== Oxylipins in right-lung bronchoalveolar lavage fluid of healthy rhesus macaques after 12 days of inhaled placebo ==

In this statin-inhalation study in healthy rhesus monkeys, control animals received an inhaled placebo for 12 days. On day 12 the right lung was lavaged and the fluid was analysed by targeted mass spectrometry for oxylipins, lipid mediators derived from arachidonic, linoleic, omega-3 and other polyunsaturated fatty acids.

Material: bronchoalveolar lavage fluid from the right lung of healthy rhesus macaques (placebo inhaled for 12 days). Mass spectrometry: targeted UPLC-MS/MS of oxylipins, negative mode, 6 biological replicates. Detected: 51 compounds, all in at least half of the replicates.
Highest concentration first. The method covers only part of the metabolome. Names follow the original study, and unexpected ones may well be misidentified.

name	seen in
9,10-Epoxystearic acid	3/6
12-HETE	6/6
9-KODE	6/6
13-HODE	6/6
PGE2	6/6
12(13)-EpOME	6/6
9-HODE	6/6
9(10)-EpOME	6/6
PGD2	6/6
12(13)-Ep-9-KODE	6/6
6-keto-PGF1a	6/6
13-KODE	6/6
14-HDoHE	6/6
9,10-DiHOME	6/6
TXB2	6/6
5,15-DiHETE	3/6
PGF2a	6/6
12,13-DiHOME	6/6
15-keto-PGE2	3/6
15-HETE	5/6
5-HETE	6/6
PGE1	6/6
11-HETE	6/6
12-HEPE	3/6
4-HDoHE	5/6
13-HOTrE	4/6
5-KETE	6/6
14(15)-EpETrE	6/6
15-KETE	3/6
8,15-DiHETE	3/6
19,20-DiHDPA	6/6
8-HETE	5/6
LTB4	6/6
17-HDoHE	3/6
LXA4	3/6
9-HETE	3/6
11(12)-EpETrE	6/6
8(9)-EpETrE	5/6
15,16-DiHODE	6/6
19(20)-EpDPE	6/6
15-deoxy-PGJ2	3/6
15-HEPE	3/6
9(10)-EpODE	5/6
12(13)-EpODE	6/6
14,15-DiHETrE	6/6
6-trans-LTB4	3/6
9-HOTrE	3/6
9,10-DiHODE	3/6
11,12-DiHETrE	5/6
20-HETE	3/6
LTB5	3/6

9,10-Epoxystearic acid, which can arise from oleic acid by both enzymatic and non-enzymatic oxidation, dominates. Below it come 12-HETE and linoleate-derived HODEs, 9-KODE and EpOMEs, with PGE2, PGD2 and the prostacyclin breakdown product 6-keto-PGF1a representing cyclooxygenase activity.